## Clostridioides difficile Formate acetyltransferase (plfB)

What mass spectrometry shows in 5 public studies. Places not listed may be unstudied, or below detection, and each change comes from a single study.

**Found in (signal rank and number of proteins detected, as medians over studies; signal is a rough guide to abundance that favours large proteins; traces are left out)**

• cultured cells | no. 97 of 1600 (3 studies, 82 to 240)
• cultured cells (Clostridioides difficile with Agathobacter rectalis) | no. 110 of 1700 (1 study)

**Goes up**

• Clostridioides difficile 630 grown anaerobically in mGAM medium | co-culture with Agathobacter rectalis vs mono-culture | 2.7x (n=4)

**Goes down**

• Clostridioides difficile ATCC 9689 cells grown in RCM medium in a transwell bottom chamber | co-culture with Bifidobacterium longum (separated by transwell membrane, 10 h) vs monoculture | 1.5x (n=4)
• spores of Clostridioides difficile 630 vs vegetative cells of Clostridioides difficile 630 grown in culture | spores vs vegetative cells | 17x (n=3)